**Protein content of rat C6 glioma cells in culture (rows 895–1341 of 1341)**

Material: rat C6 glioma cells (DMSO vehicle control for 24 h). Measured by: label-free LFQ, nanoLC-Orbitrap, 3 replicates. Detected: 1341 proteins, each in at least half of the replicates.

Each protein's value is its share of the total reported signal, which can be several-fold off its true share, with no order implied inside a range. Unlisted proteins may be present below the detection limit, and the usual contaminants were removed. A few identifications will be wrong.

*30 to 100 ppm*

| Gene | Accession |
| --- | --- |
| Aak1 | P0C1X8 |
| Acaa1a/Acaa1b | P21775 |
| Acot2/Acot1 | O55171 |
| Acox1 | P07872 |
| Acp2 | P20611 |
| Acsf2 | Q499N5 |
| Add3 | Q62847 |
| Adh5 | P12711 |
| Adk | Q64640 |
| Adprh | Q02589 |
| Afdn | O35889 |
| Agps | Q9EQR2 |
| Aifm1 | Q9JM53 |
| Aimp2 | Q32PX2 |
| Aldh16a1 | Q3T1L0 |
| Aldh3a2 | P30839 |
| Aldh6a1 | Q02253 |
| Anp32e | Q5XIE0 |
| Ap1b1 | P52303 |
| Ap1m1 | Q32Q06 |
| Ap3m1 | P53676 |
| App | P08592 |
| Arfgef1 | D4A631 |
| Arhgap17 | Q99N37 |
| Arhgef7 | O55043 |
| Arl3 | P37996 |
| Asap1 | Q1AAU6 |
| Asl | P20673 |
| Atp5mg | Q6PDU7 |
| Atp5pd | P31399 |
| Atp5pf | P21571 |
| Atp6v1c1 | Q5FVI6 |
| Baiap2 | Q6GMN2 |
| Bcat1 | P54690 |
| Bcat2 | O35854 |
| Bckdha | P11960 |
| Bles03 | Q566Q8 |
| Btd | Q5FVF9 |
| Bzw2 | Q9WTT7 |
| C1qbp | O35796 |
| Cadm4 | Q1WIM1 |
| Capza1 | B2GUZ5 |
| Carm1 | Q4AE70 |
| Carnmt1 | Q5BJZ6 |
| Casp3 | P55213 |
| Ccdc50 | Q810U0 |
| Cd276 | Q7TPB4 |
| Cdc5l | O08837 |
| Cdipt | P70500 |
| Cdk2 | Q63699 |
| Cdk4 | P35426 |
| Cdkn2aip | Q5U2X0 |
| Cdv3 | Q5XIM5 |
| Celf1 | Q4QQT3 |
| Clasp2 | Q99JD4 |
| Clip2 | O55156 |
| Clpb | Q9WTT2 |
| Commd3 | Q6P9U3 |
| Cops8 | Q6P4Z9 |
| Coro7 | O35828 |
| Cpd | Q9JHW1 |
| Cpsf7 | Q5XI29 |
| Cpt1a | P32198 |
| Cpt2 | P18886 |
| Crebbp | Q6JHU9 |
| Crkl | Q5U2U2 |
| Csad | Q64611 |
| Csnk2b | P67874 |
| Ctbp2 | Q9EQH5 |
| Ctnnbl1 | Q4V8K2 |
| Cul3 | B5DF89 |
| Custos | Q5I034 |
| Cyb5a | P00173 |
| Cyp1b1 | Q64678 |
| Cyp20a1 | Q6P7D4 |
| Dbn1 | Q07266 |
| Dcps | Q8K4F7 |
| Dctn4 | Q9QUR2 |
| Ddx39a | Q5U216 |
| Dhrs9 | Q8VD48 |
| Dhx30 | Q5BJS0 |
| Dlg1 | Q62696 |
| Dnajb11 | Q6TUG0 |
| Dnm1 | P21575 |
| Dpp7 | Q9EPB1 |
| Dr1 | Q5XI68 |
| Duox1/Duox2 | Q8CIY2 |
| Dus3l | Q3KRC5 |
| Dync1i2 | Q62871 |
| Dync1li1 | Q9QXU8 |
| Dynlrb1 | P62628 |
| Ebp | Q9JJ46 |
| Echdc1 | Q6AYG5 |
| Eif2ak2 | Q63184 |
| Eif2b4 | Q63186 |
| Eif2b5 | Q64350 |
| Eif5b | B2GUV7 |
| Eloc | P83941 |
| Elp2 | Q496Z0 |
| Emc10 | Q6AYH6 |
| Emc3 | Q5U2V8 |
| Emc8 | Q5FVL2 |
| Erc1 | Q811U3 |
| Erlin2 | B5DEH2 |
| Esd | B0BNE5 |
| Etfdh | Q6UPE1 |
| Exoc2 | O54921 |
| Fabp5 | P55053 |
| Faf2 | Q5BK32 |
| Farp1 | F1LYQ8 |
| Fdft1 | Q02769 |
| Fip1l1 | Q5U317 |
| Fkbp1b | P97534 |
| Flot2 | Q9Z2S9 |
| Fmr1 | Q80WE1 |
| Fnta | Q04631 |
| Fto | Q2A121 |
| Gak | P97874 |
| Galnt1 | Q10473 |
| Gbp2 | Q63663 |
| Gclc | P19468 |
| Gfm1 | Q07803 |
| Gfpt1 | P82808 |
| Ggcx | O88496 |
| Gipc1 | Q9Z254 |
| Glo1 | Q6P7Q4 |
| Golga2 | Q62839 |
| Golga5 | Q3ZU82 |
| Golim4 | Q5BJK8 |
| Gorasp2 | Q9R064 |
| Gstm1 | P04905 |
| Gtf2i | Q5U2Y1 |
| Gtpbp1 | D2XV59 |
| Gusb | P06760 |
| Hacl1 | Q8CHM7 |
| Hdac1 | Q4QQW4 |
| Hgs | Q9JJ50 |
| Hmgb2 | P52925 |
| Hnrnpdl | Q3SWU3 |
| Hp1bp3 | Q6P747 |
| Hsd11b1 | P16232 |
| Hspa14 | Q6AYB4 |
| Hspbp1 | Q6IMX7 |
| Ilf2 | Q7TP98 |
| Impact | Q5GFD9 |
| Iqsec3 | Q76M68 |
| Irf2bpl | Q5EIC4 |
| Itpa | D3ZW55 |
| Kctd10 | Q7TPL3 |
| Kifc1 | Q5XI63 |
| Klc1 | P37285 |
| Kpna1/Kpna5 | P83953 |
| Lancl1 | Q9QX69 |
| Lbr | O08984 |
| Ldhb | P42123 |
| Letm1 | Q5XIN6 |
| Lgals3bp | O70513 |
| Llgl1 | Q8K4K5 |
| Lpcat3 | Q5FVN0 |
| Lrrfip2 | Q4V7E8 |
| Luzp1 | Q9ESV1 |
| Lypla1 | P70470 |
| Lypla2 | Q9QYL8 |
| Magoh | Q27W02 |
| Man2c1 | P21139 |
| Maoa | P21396 |
| Mbnl2 | F2Z3T4 |
| Me1 | P13697 |
| Metap2 | P38062 |
| Mink1 | F1LP90 |
| Minpp1 | O35217 |
| Mob1a | Q3T1J9 |
| Mrps15 | Q5XI37 |
| Mtarc2 | O88994 |
| Mtdh | Q9Z1W6 |
| Mtor | P42346 |
| Myo1e | Q63356 |
| Naa25 | Q6QI44 |
| Napa | P54921 |
| Ncbp1 | Q56A27 |
| Ncstn | Q8CGU6 |
| Ndufs2 | Q641Y2 |
| Necap2 | Q6P756 |
| Nek7/Nek6 | D3ZBE5 |
| Nit1 | Q7TQ94 |
| Nmral1 | P86172 |
| Nop58 | Q9QZ86 |
| Nploc4 | Q9ES54 |
| Nr3c1 | P06536 |
| Nrp2 | O35276 |
| Nubp2 | Q68FS1 |
| Nudt3 | Q566C7 |
| Ogfod3 | Q5M843 |
| Ogfr | Q9QXY4 |
| Os9 | Q5RKH6 |
| Ostf1 | Q6P686 |
| Parp1 | P27008 |
| Pccb | P07633 |
| Pcmt1 | P22062 |
| Pcyt1a/Pcyt1b | P19836 |
| Pdcd4 | Q9JID1 |
| Pdcl3 | Q4KLJ8 |
| Pdp1 | O88483 |
| Pds5a | A4L9P7 |
| Pdxk | O35331 |
| Pea15 | Q5U318 |
| Pfn2 | Q9EPC6 |
| Pgp | D3ZDK7 |
| Piezo1 | Q0KL00 |
| Pip4p2 | Q4V888 |
| Pkn2 | O08874 |
| Plcb3 | Q99JE6 |
| Plrg1 | Q9WUC8 |
| Plscr3 | Q6QBQ4 |
| Pmpca | P20069 |
| Pmpcb | Q03346 |
| Pold1 | O54747 |
| Pon2 | Q6AXM8 |
| Ppat | P35433 |
| Ppid | Q6DGG0 |
| Ppm1a | P20650 |
| Ppme1 | Q4FZT2 |
| Ppp4c | Q5BJ92 |
| Ppp5c | P53042 |
| Ppt1 | P45479 |
| Preb | Q9WTV0 |
| Prkaa1 | P54645 |
| Prkacb | P68182 |
| Prkra | Q4V8C7 |
| Prnp | P13852 |
| Prpf6 | A1A5S1 |
| Prpsap1 | Q63468 |
| Prrc2a | Q6MG48 |
| Prrx1 | P63014 |
| Psip1 | Q812D1 |
| Psmb7 | Q9JHW0 |
| Psmf1 | Q5XIU5 |
| Ptk2 | O35346 |
| Ptpn23 | O88902 |
| Pura | P86252 |
| Pxn | Q66H76 |
| Rab18 | Q5EB77 |
| Rab1b | P10536 |
| Rab3gap1 | P69735 |
| Rab3gap2 | Q5U1Z0 |
| Rabggta | Q08602 |
| Rabif | Q08326 |
| Rad50 | Q9JIL8 |
| Raver1 | Q5XI28 |
| Rbfox2 | A1A5R1 |
| Rbm5 | B2GV05 |
| Rbm8a | Q27W01 |
| Rcn2 | Q62703 |
| Reep5 | B2RZ37 |
| Ripk3 | Q9Z2P5 |
| Rnf114 | Q6J2U6 |
| Rnmt | Q5U2U7 |
| Rpl21 | P20280 |
| Rpl38 | P63174 |
| Rps17 | P04644 |
| Samm50 | Q6AXV4 |
| Sart1 | Q5XIW8 |
| Sccpdh | Q6AY30 |
| Scfd1 | Q62991 |
| Sdcbp | Q9JI92 |
| Septin10 | Q5PQK1 |
| Setd6 | D3ZSK5 |
| Sirt2 | Q5RJQ4 |
| Slc25a1 | P32089 |
| Slc25a11 | P97700 |
| Slc25a20 | P97521 |
| Slc44a1 | Q8VII6 |
| Slc4a7 | Q9R1N3 |
| Smad3 | P84025 |
| Smarcd2 | O54772 |
| Smarce1 | Q56A18 |
| Snx5 | B1H267 |
| Sqle | P52020 |
| Srgap2 | D4A208 |
| Srsf9 | Q5PPI1 |
| Ssr1 | Q7TPJ0 |
| Stat3 | P52631 |
| Stat5a | Q62771 |
| Steap3 | Q5RKL5 |
| Strap | Q5XIG8 |
| Strn | P70483 |
| Strn3 | P58405 |
| Stx8 | Q9Z2Q7 |
| Sugt1 | B0BN85 |
| Sumo1 | Q5I0H3 |
| Synj2bp | Q9WVJ4 |
| Timm13 | P62076 |
| Tm9sf1 | Q66HF2 |
| Tmed7 | D3ZTX0 |
| Tmem106b | Q6AYA5 |
| Tomm34 | Q3KRD5 |
| Top2a | P41516 |
| Tor3a | Q5M936 |
| Tpm2 | P58775 |
| Tpp1 | Q9EQV6 |
| Tra2b | P62997 |
| Trappc3 | Q5U1Z2 |
| Tsnax | Q9JHB5 |
| Tst | P24329 |
| Uba3 | Q99MI7 |
| Uba5 | Q5M7A4 |
| Ubl4a | B2GV38 |
| Ubxn4 | Q5HZY0 |
| Ufd1 | Q9ES53 |
| Ufl1 | B2GV24 |
| Uqcrfs1 | P20788 |
| Usp10 | Q3KR59 |
| Usp15 | Q9R085 |
| Usp7 | Q4VSI4 |
| Vapa | Q9Z270 |
| Vcpip1 | Q8CF97 |
| Vkorc1l1 | Q6TEK3 |
| Vps29 | B2RZ78 |
| Vps33a | Q63615 |
| Wars1 | Q6P7B0 |
| Wasl | O08816 |
| Wdr18 | Q499N3 |
| Wipf1 | Q6IN36 |
| Xdh | P22985 |
| Ykt6 | Q5EGY4 |
| Zw10 | Q4V8C2 |

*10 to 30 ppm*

| Gene name | Accession |
| --- | --- |
| Abhd12 | Q6AYT7 |
| Abhd16a | Q6MG55 |
| Aldh3b1 | Q5XI42 |
| Arpp19 | Q712U5 |
| Atp6v1f | P50408 |
| Aup1 | A1L134 |
| Bdh1 | P29147 |
| Blmh | P70645 |
| Brox | Q4V8K5 |
| Capn5 | Q8R4C0 |
| Cc2d1b | Q5FVK6 |
| Ccnd1 | P39948 |
| Cd151 | Q9QZA6 |
| Cdc42bpb | Q7TT49 |
| Cdc42ep1 | A1A5P0 |
| Cdh2 | Q9Z1Y3 |
| Cdk5rap3 | Q9JLH7 |
| Chkb | O54783 |
| Cpox | Q3B7D0 |
| Cstf1 | Q5BJQ6 |
| Ctps2 | Q5U2N0 |
| Degs1 | Q5XIF5 |
| Dgkz | O08560 |
| Dohh | Q5PPJ4 |
| Eif2s3y | C9WPN6 |
| Elovl5 | Q920L7 |
| Emd | Q63190 |
| Eogt | Q5NDL0 |
| Evl | O08719 |
| Fads2 | Q9Z122 |
| Fam3c | Q810F4 |
| Fkbp8 | Q3B7U9 |
| Gde1 | Q9JL55 |
| Golga4 | Q5U4E6 |
| Grip1 | P97879 |
| Gstm2 | P08010 |
| Gtf2b | P62916 |
| Gyg1 | O08730 |
| Hmgcl | P97519 |
| Homer3 | Q9Z2X5 |
| Hspa1b/Hspa1a | P0DMW1 |
| Hspb8 | Q9EPX0 |
| Idi1 | O35760 |
| Ik | Q66HG8 |
| Il1rap | Q63621 |
| Inppl1 | Q9WVR3 |
| Kif15 | Q7TSP2 |
| Kif1b | O88658 |
| Lactb2 | Q561R9 |
| Mapk14 | P70618 |
| Mcmbp | B1H268 |
| Mob4 | Q9QYW3 |
| Mre11 | Q9JIM0 |
| Mrpl10 | P0C2C4 |
| Mrpl23 | Q63750 |
| Mrpl38 | Q5PQN9 |
| Msh2 | P54275 |
| Mxra8 | Q5XI43 |
| Nae1 | Q9Z1A5 |
| Nap1l4 | Q5U2Z3 |
| Nisch | Q4G017 |
| Nme1 | Q05982 |
| Notch2 | Q9QW30 |
| Nubp1 | Q5I0L4 |
| Ociad1 | Q5XIG4 |
| Palld | P0C5E3 |
| Phf5a | P83871 |
| Pigs | Q5XI31 |
| Pkn1 | Q63433 |
| Plaur | P49616 |
| Ppig | O55035 |
| Prkar2a | P12368 |
| Prkca | P05696 |
| Prps2 | P09330 |
| Psmb9 | P28077 |
| Ptp4a2/Ptp4a1 | Q6P9X4 |
| Rabep2 | Q62835 |
| Rai14 | Q5U312 |
| Rbm10 | P70501 |
| Rbm42 | Q6AXT7 |
| Recql | Q6AYJ1 |
| Ric8a | Q80ZG1 |
| Rnf2 | Q4KLY4 |
| Rnf40 | Q8CJB9 |
| Rpl32 | P62912 |
| Sbno1 | Q5BJL5 |
| Scrn1 | Q6AY84 |
| Sec11c | Q9WTR7 |
| Serinc1 | Q7TNK0 |
| Serpinb2 | P29524 |
| Sf3b4 | Q6AYL5 |
| Sh3gl1 | O35964 |
| Sil1 | Q6P6S4 |
| Sirt5 | Q68FX9 |
| Slc12a9 | Q66HR0 |
| Slc29a3 | Q80WK7 |
| Slc30a7 | Q5BJM8 |
| Slfn13 | Q5U311 |
| Slit2 | Q9WVC1 |
| Sqstm1 | O08623 |
| Stk24 | B0LT89 |
| Stx5 | Q08851 |
| Taok1 | O88664 |
| Tbrg4 | Q5M9G9 |
| Tgfb1i1 | Q99PD6 |
| Them6 | Q5XIE1 |
| Ube4a | Q6P7A2 |
| Ubr5 | Q62671 |
| Ugt1a6 | P08430 |
| Unc45a | Q32PZ3 |
| Unc5b | O08722 |
| Vps45 | O08700 |
| Vti1a | Q9JI51 |
| Washc1 | B2RYF7 |

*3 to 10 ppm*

| Symbol | Protein id |
| --- | --- |
| Bysl | Q80WL2 |
| Camsap2 | D4AEC2 |
| Cnot9 | Q5PQL2 |
| Jup | Q6P0K8 |
| Ngfr | P07174 |
| Pdxp | Q8VD52 |
| Taok3 | Q53UA7 |